**SERPINE1 mRNA-binding protein 1 (SERBP1) in Homo sapiens (entries 1 to 263 of 1317)**

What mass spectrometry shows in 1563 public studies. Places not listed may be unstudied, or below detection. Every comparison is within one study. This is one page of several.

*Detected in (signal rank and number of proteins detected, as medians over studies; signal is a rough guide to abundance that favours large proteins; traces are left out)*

- OCI cells	rank 31 of 2900 (1 study)
- HEL92.1.7 cells	rank 57 of 5800 (1 study)
- UT-7 cells	rank 62 of 5900 (1 study)
- cultured breast cell line	rank 71 of 6900 (1 study)
- OCI-AML2 cells	rank 67 of 6100 (1 study)
- OCI-AML5 cells	rank 75 of 5900 (1 study)
- colon cancer cells	rank 80 of 6100 (1 study)
- SIG-M5 cells	rank 79 of 5800 (1 study)
- chorionic villus	rank 28 of 680 (1 study)
- LNCaP AI cells	rank 90 of 6700 (1 study)
- SKM-1 cells	rank 86 of 6000 (1 study)
- Mono-Mac-6 cells	rank 86 of 6000 (1 study)
- HLE-B3 cells	rank 76 of 4600 (1 study)
- 1BR3-hTERT cells	rank 99 of 7400 (1 study)
- Huh7 xenograft tumor (Homo sapiens with Mus musculus)	rank 77 of 4400 (1 study)
- RS4;11 cells	rank 89 of 5800 (1 study)
- SK-MEL-147 cells	rank 110 of 8000 (1 study)
- RC-K8 cells	rank 110 of 7800 (1 study)
- BeWo b30 cells	rank 79 of 4000 (1 study)
- KG-1 cells	rank 97 of 6000 (1 study)
- SD-1 cells	rank 100 of 5700 (1 study)
- SET-2 cells	rank 110 of 5900 (1 study)
- KG-1a cells	rank 110 of 6000 (1 study)
- PLB-985 cells	rank 110 of 5900 (1 study)
- NALM-6 cells	rank 130 of 8100 (1 study)
- MM6 cells	rank 110 of 5900 (1 study)
- BLM cells	rank 130 of 7700 (1 study)
- AC16 cells (Homo sapiens with Severe acute respiratory syndrome coronavirus 2)	rank 100 of 4400 (1 study)
- KM12L4a cells	rank 120 of 5600 (1 study)
- MV4-11 cells	rank 130 of 6700 (5 studies, 97 to 310)
- T2 cells	rank 110 of 4700 (1 study)
- TEX cells	rank 130 of 6800 (1 study)
- GP2d cells	rank 130 of 6200 (1 study)
- EOL-1 cells	rank 130 of 5900 (1 study)
- A431/CCKBR cells	rank 100 of 3500 (1 study)
- LS180 cells	rank 180 of 11000 (1 study)
- colorectal cancer organoids	rank 130 of 6200 (3 studies, 120 to 200)
- Flp-In T-REx 293 cells	rank 160 of 8300 (1 study)
- ME-1 cells	rank 130 of 5800 (1 study)
- Expi293F cells	rank 100 of 3400 (1 study)
- luminal progenitor cells	rank 130 of 5800 (1 study)
- JJN-3 cells	rank 160 of 8400 (1 study)
- SQ20B cells	rank 99 of 3200 (1 study)
- HaCaT cells (Homo sapiens with Human alphaherpesvirus 1)	rank 130 of 5800 (1 study)
- SU-DIPGXIII cells	rank 90 of 2600 (1 study)
- SK-N-SH cells (Homo sapiens with Severe acute respiratory syndrome coronavirus 2)	rank 120 of 4600 (1 study)
- MCF7-TR cells	rank 63 of 1300 (1 study)
- T-REx-293 cells	rank 150 of 7100 (2 studies, 120 to 170)
- PL-21 cells	rank 140 of 5700 (1 study)
- telencephalic organoids	rank 140 of 5900 (1 study)
- lymphoma cell lines	rank 170 of 9100 (1 study)
- K029A cells	rank 150 of 6600 (1 study)
- SNU-C5 cells	rank 160 of 8000 (1 study)
- iPSC-derived myoblasts	rank 140 of 5700 (1 study)
- RD cells (Homo sapiens with Enterovirus A71)	rank 95 of 2600 (1 study)
- gastric cancer cell lines	rank 160 of 7500 (1 study)
- MEL202 R625G-DEG cells	rank 170 of 7900 (1 study)
- IMR-32 cells	rank 110 of 3200 (1 study)
- HK-2 cells (Homo sapiens with Severe acute respiratory syndrome coronavirus 2)	rank 130 of 4300 (1 study)
- 293T cells (Homo sapiens with Severe acute respiratory syndrome coronavirus 2)	rank 170 of 7600 (1 study)
- H460 cells	rank 130 of 4800 (2 studies, 100 to 160)
- SNU-C5 cells (Homo sapiens with Escherichia coli)	rank 190 of 9100 (1 study)
- 293T cells	rank 140 of 5400 (2 studies, 120 to 160)
- bronchial epithelial cells (Homo sapiens with Severe acute respiratory syndrome coronavirus 2)	rank 140 of 5400 (1 study)
- LM3 cells	rank 140 of 5300 (1 study)
- NT2 cells	rank 150 of 6100 (2 studies, 75 to 230)
- Huh-7 Lunet cells	rank 100 of 2700 (1 study)
- 451Lu cells	rank 120 of 4000 (1 study)
- HEK293T cells (Homo sapiens with Severe acute respiratory syndrome coronavirus 2)	rank 140 of 5200 (1 study)
- JSQ-3 cells	rank 120 of 3300 (1 study)
- ML-2 cells	rank 150 of 5800 (1 study)
- cultured cancer cells	rank 180 of 8300 (1 study)
- SK-MEL-239 cells	rank 140 of 4700 (1 study)
- HEK293A cells	rank 140 of 4400 (1 study)
- pericytes (Homo sapiens with Severe acute respiratory syndrome coronavirus 2)	rank 160 of 6500 (1 study)
- MDA-MB-436 cells	rank 83 of 1600 (1 study)
- HPNE cells	rank 150 of 4900 (1 study)
- A549 cells (Homo sapiens with Simian adenovirus Y25 with Severe acute respiratory syndrome coronavirus 2)	rank 170 of 6400 (1 study)
- ovarian clear cell carcinoma cells	rank 170 of 6100 (1 study)
- OCI-AML3 cells	rank 150 of 5100 (2 studies, 110 to 200)
- bronchial epithelial cells (Homo sapiens with Severe acute respiratory syndrome-related coronavirus)	rank 160 of 5400 (1 study)
- HFE145 cells	rank 100 of 2400 (1 study)
- stem cell-derived cerebral organoids	rank 160 of 5600 (1 study)
- A375R cells	rank 160 of 5600 (1 study)
- MD55A3 cells	rank 190 of 7700 (1 study)
- 143B cells	rank 150 of 4500 (1 study)
- HBEC3-KT cells	rank 150 of 4600 (1 study)
- HCC827 cells	rank 150 of 4500 (2 studies, 68 to 230)
- SK-N-BE(2) cells	rank 180 of 6600 (2 studies, 130 to 230)
- D283 Med cells	rank 220 of 9600 (1 study)
- HMy2.C1R cells	rank 200 of 7700 (1 study)
- TIG-3 cells	rank 190 of 6700 (1 study)
- bronchial epithelial cells	rank 140 of 3700 (3 studies, 100 to 400)
- Huh7 cells (Homo sapiens with SARS coronavirus)	rank 180 of 6500 (1 study)
- breast cell lines	rank 110 of 2300 (1 study)
- A549-ACE2 cells (Homo sapiens with Severe acute respiratory syndrome coronavirus 2)	rank 180 of 5700 (3 studies, 110 to 180)
- A549-ACE2 cells (Homo sapiens with Severe acute respiratory syndrome-related coronavirus)	rank 180 of 5700 (1 study)
- SEM cells	rank 210 of 8100 (1 study)
- pluripotent stem cells	rank 180 of 5600 (1 study)
- HCT-15 cells	rank 180 of 5900 (2 studies, 130 to 240)
- U1 cells (Homo sapiens with Human immunodeficiency virus 1)	rank 200 of 6400 (1 study)
- U-937 cells	rank 180 of 5400 (6 studies, 44 to 320)
- HEK293T cells	rank 170 of 4700 (50 studies, middle half 82 to 270)
- SK-HEP-1 cells	rank 150 of 3600 (1 study)
- trophectoderm-like cells	rank 240 of 8600 (1 study)
- K562 cells	rank 200 of 5900 (23 studies, middle half 150 to 260)
- A375 cells	rank 190 of 5600 (16 studies, middle half 140 to 290)
- pericytes (Homo sapiens with Human immunodeficiency virus 1 with Severe acute respiratory syndrome coronavirus 2)	rank 210 of 6500 (1 study)
- tumor	rank 200 of 6200 (1 study)
- OV81.2 cells	rank 220 of 7200 (1 study)
- Ewing sarcoma xenograft tumors (Homo sapiens with Mus musculus)	rank 200 of 5600 (1 study)
- liver sinusoidal endothelial cells	rank 220 of 6800 (1 study)
- THP-1 cells (Homo sapiens with Semliki Forest virus)	rank 190 of 4900 (1 study)
- AMO-1 cells	rank 170 of 3900 (2 studies, 120 to 210)
- C-28/I2 cells	rank 160 of 3800 (1 study)
- THP-1 cells (Homo sapiens with Mycobacterium marinum)	rank 150 of 3100 (1 study)
- SK-BR-3 cells	rank 200 of 5600 (3 studies, 170 to 1200)
- hematopoietic stem cells	rank 160 of 3500 (1 study)
- HEK293 cells	rank 200 of 5400 (53 studies, middle half 140 to 280)
- Ewing sarcoma cells	rank 230 of 7300 (1 study)
- HEK293 Flp-In cells	rank 250 of 8400 (1 study)
- NCI-H1568 cells	rank 230 of 7200 (1 study)
- NT2-D1 cells	rank 190 of 4800 (1 study)
- CD34+ hematopoietic stem/progenitor cells	rank 230 of 7000 (1 study)
- A549-ACE2 cells	rank 210 of 5700 (3 studies, 110 to 220)
- KBM-7 cells	rank 240 of 7500 (1 study)
- H1792 cells	rank 150 of 2900 (1 study)
- iPSC-derived neuronal cells	rank 240 of 7600 (1 study)
- SKOV3-IP1 cells	rank 220 of 6300 (1 study)
- MOLM-13 cells	rank 200 of 4800 (4 studies, 31 to 370)
- HUVEC-CS cells	rank 220 of 5900 (1 study)
- Kasumi-1 cells	rank 200 of 5000 (2 studies, 120 to 280)
- HCT116 cells	rank 200 of 5100 (34 studies, middle half 150 to 300)
- HD-MB03 cells	rank 190 of 4300 (2 studies, 140 to 230)
- Flp-In 293 cells	rank 250 of 7700 (1 study)
- naive pluripotent stem cells	rank 190 of 4300 (1 study)
- SK-MEL-28 cells	rank 240 of 7000 (2 studies, 180 to 300)
- ERα-CALUX cells	rank 200 of 4700 (1 study)
- Jurkat cells	rank 200 of 5000 (20 studies, middle half 140 to 310)
- mobilized peripheral blood CD34+ cells	rank 270 of 8300 (1 study)
- induced pluripotent stem cells	rank 240 of 7000 (20 studies, middle half 210 to 320)
- H9 embryonic stem cells	rank 200 of 4600 (1 study)
- LN-18 cells	rank 140 of 2300 (1 study)
- OE33 cells	rank 200 of 4600 (2 studies, 170 to 230)
- H226 cells	rank 170 of 3100 (1 study)
- KMS-34 cells	rank 210 of 4700 (1 study)
- H1944 cells	rank 160 of 2700 (1 study)
- 1321N1 cells	rank 320 of 11000 (1 study)
- enteroids	rank 240 of 6300 (1 study)
- epidermis of skin equivalent	rank 190 of 3700 (1 study)
- Ishikawa cells	rank 230 of 5400 (2 studies, 190 to 260)
- SU.86.86 cells	rank 270 of 7900 (1 study)
- KYSE-270 cells	rank 280 of 8300 (1 study)
- WPMY-1 cells	rank 170 of 3100 (1 study)
- epithelial cells	rank 170 of 2900 (1 study)
- HL-60 cells	rank 190 of 3800 (5 studies, 160 to 300)
- iPSC-derived astrocytes (Homo sapiens with JC polyomavirus)	rank 270 of 7600 (1 study)
- LS174T cells	rank 220 of 4700 (2 studies, 210 to 220)
- blastocyst	rank 240 of 5800 (1 study)
- osteosarcoma cells	rank 270 of 7100 (1 study)
- RD cells	rank 280 of 7700 (2 studies, 190 to 370)
- HAP1 cells	rank 270 of 7000 (12 studies, middle half 160 to 430)
- Huh7 cells (Homo sapiens with Severe acute respiratory syndrome coronavirus 2)	rank 250 of 5900 (2 studies, 180 to 310)
- RCC4 cells	rank 260 of 6300 (1 study)
- leukemic stem/progenitor cells	rank 280 of 7800 (1 study)
- cartilage chondrocytes	rank 180 of 3100 (1 study)
- A2780 cells	rank 250 of 6100 (4 studies, 150 to 490)
- kidney tubular epithelial cells	rank 310 of 9200 (1 study)
- H1975 cells	rank 180 of 3000 (1 study)
- AC16 cells	rank 260 of 6500 (2 studies, 150 to 380)
- fibroblasts (Homo sapiens with human cytomegalovirus)	rank 270 of 6600 (1 study)
- frontal lobe	rank 180 of 3000 (1 study)
- SK-N-BE(2) cells (Homo sapiens with Human alphaherpesvirus 3)	rank 250 of 5600 (1 study)
- NCI-H929 cells	rank 310 of 8500 (1 study)
- Ramos cells	rank 220 of 4300 (4 studies, 97 to 280)
- LUHMES cells	rank 230 of 4700 (2 studies, 200 to 270)
- SNU-423 cells	rank 270 of 6600 (1 study)
- DAOY cells	rank 260 of 5900 (2 studies, 220 to 300)
- JHOC-5 cells	rank 280 of 6900 (2 studies, 250 to 310)
- N/TERT keratinocytes	rank 240 of 4700 (1 study)
- MCF7 and T47D cells	rank 300 of 7400 (1 study)
- OVCAR-3 cells	rank 300 of 7300 (3 studies, 55 to 420)
- CD8+ T cell clones	rank 180 of 2800 (1 study)
- pluripotent stem cell-derived neurons	rank 220 of 4100 (1 study)
- astrocytes (Homo sapiens with Severe acute respiratory syndrome coronavirus 2)	rank 260 of 5600 (1 study)
- NB4 cells	rank 240 of 4900 (2 studies, 120 to 370)
- hTERT RPE-1 cells	rank 290 of 7100 (3 studies, 200 to 720)
- HCCLM3 cells	rank 270 of 5800 (1 study)
- H1688 cells	rank 160 of 2200 (1 study)
- meibomian gland carcinoma cells	rank 220 of 3800 (1 study)
- neural progenitor cells	rank 290 of 6500 (4 studies, 210 to 420)
- GAMG cells	rank 300 of 7000 (2 studies, 160 to 430)
- kidney organoids	rank 220 of 3800 (2 studies, 150 to 300)
- SGBS preadipocytes	rank 180 of 2600 (1 study)
- fibroblasts (Homo sapiens with Murine respirovirus)	rank 310 of 7300 (1 study)
- Panc 10.05 cells	rank 270 of 5500 (1 study)
- MO3.13 cells	rank 150 of 1700 (3 studies, 77 to 160)
- bladder cancer cell lines	rank 260 of 4900 (1 study)
- fibroblasts (Homo sapiens with Human betaherpesvirus 5)	rank 300 of 6900 (1 study)
- MRC-5 cells (Homo sapiens with Simian adenovirus Y25 with Severe acute respiratory syndrome coronavirus 2)	rank 280 of 5900 (1 study)
- BxPC-3 cells	rank 180 of 2400 (1 study)
- iPSC-derived neural cells	rank 330 of 8300 (1 study)
- MEG-01 cells	rank 310 of 7300 (2 studies, 130 to 500)
- THP-1 cells	rank 250 of 4400 (19 studies, middle half 140 to 470)
- urothelial cells (Homo sapiens with BK polyomavirus)	rank 320 of 7500 (1 study)
- acute myeloid leukemia cells	rank 240 of 4300 (1 study)
- SH-SY5Y cells	rank 310 of 7100 (16 studies, middle half 240 to 530)
- Huh7 cells (Homo sapiens with MERS coronavirus)	rank 310 of 6900 (1 study)
- AGS cells	rank 270 of 5300 (3 studies, 260 to 340)
- dermal lymphatic endothelial cells	rank 250 of 4600 (1 study)
- activated CD4+ T cells	rank 220 of 3400 (1 study)
- JeKo-1 cells	rank 280 of 5500 (1 study)
- hESC-derived organoids	rank 320 of 7200 (1 study)
- HPAF-II cells	rank 230 of 3800 (2 studies)
- HT-1080 cells	rank 270 of 5000 (5 studies, 60 to 710)
- iPS cells	rank 220 of 3400 (5 studies, 130 to 240)
- WM239A cells	rank 320 of 7200 (1 study)
- SW1990 cells	rank 320 of 7000 (1 study)
- cancer cell lines	rank 320 of 6900 (2 studies, 260 to 380)
- MCF10A cells	rank 260 of 4500 (10 studies, middle half 220 to 370)
- ES-2 cells	rank 270 of 4800 (1 study)
- HMEC-1 cells	rank 220 of 3300 (1 study)
- DLD-1 cells	rank 240 of 3800 (9 studies, middle half 190 to 410)
- HEL cells	rank 290 of 5500 (1 study)
- MOLT-4 cells	rank 290 of 5600 (2 studies, 200 to 380)
- BT-549 cells	rank 300 of 5900 (4 studies, 230 to 660)
- OCI-Ly1 cells	rank 350 of 7900 (1 study)
- head and neck squamous cell carcinoma tumor	rank 370 of 9200 (1 study)
- giant cell tumor of bone cells	rank 330 of 7000 (1 study)
- iPSC-derived cardiomyocyte differentiation culture	rank 260 of 4400 (1 study)
- renal proximal tubular epithelial cells (Homo sapiens with BK polyomavirus)	rank 340 of 7500 (1 study)
- dermal microvascular endothelial cells	rank 320 of 6700 (2 studies, 160 to 480)
- Hep3B2.1-7 cells	rank 320 of 6600 (1 study)
- urothelial cells	rank 340 of 7500 (1 study)
- renal proximal tubular epithelial cells	rank 340 of 7500 (1 study)
- SCC61 cells	rank 230 of 3300 (1 study)
- PNT1A cells	rank 290 of 5300 (1 study)
- EGI-1 cells	rank 300 of 5800 (1 study)
- SW480 and SW620 cells	rank 240 of 3700 (1 study)
- NCI-H1975 cells	rank 300 of 5500 (2 studies, 170 to 420)
- uterine fluid	rank 200 of 2400 (1 study)
- MM.1S cells	rank 300 of 5600 (8 studies, middle half 170 to 490)
- Merkel cell carcinoma xenograft tumor (Homo sapiens with Mus musculus)	rank 420 of 11000 (1 study)
- HFFF-TERT fibroblasts (Homo sapiens with Human betaherpesvirus 5)	rank 340 of 7000 (2 studies, 290 to 380)
- A549 cells	rank 320 of 6200 (33 studies, middle half 230 to 540)
- HFFF2 cells (Homo sapiens with Human betaherpesvirus 5)	rank 340 of 6800 (1 study)
- SeAx cells	rank 240 of 3500 (1 study)
- induced regulatory T cells	rank 240 of 3500 (1 study)
- lung microvascular endothelial cells	rank 280 of 4600 (1 study)
- CD4+ T cells	rank 300 of 5200 (4 studies, 220 to 750)
- A549 cells (Homo sapiens with Severe acute respiratory syndrome coronavirus 2)	rank 260 of 4100 (4 studies, 190 to 400)
- NCI-H2030 cells	rank 310 of 5600 (2 studies, 250 to 370)
- astrocytes (Homo sapiens with Human immunodeficiency virus 1 with Severe acute respiratory syndrome coronavirus 2)	rank 310 of 5600 (1 study)
- MIA PaCa-2 cells	rank 300 of 5100 (13 studies, middle half 180 to 470)
- 22Rv1 cells	rank 300 of 5100 (9 studies, middle half 140 to 490)
- Huh7 cells	rank 340 of 6500 (14 studies, middle half 250 to 450)
- H4 neuroglioma cells	rank 250 of 3500 (1 study)
- prostate tumor xenograft	rank 160 of 1500 (1 study)
- H1299 cells	rank 360 of 7300 (3 studies, 230 to 600)
- metastatic pancreatic ductal adenocarcinoma tumor	rank 360 of 7000 (1 study)
- MDA-MB-231 cells	rank 270 of 4200 (39 studies, middle half 190 to 350)
- imBMEP-A cells	rank 250 of 3500 (1 study)
- CD34+ bone marrow cells	rank 270 of 4100 (1 study)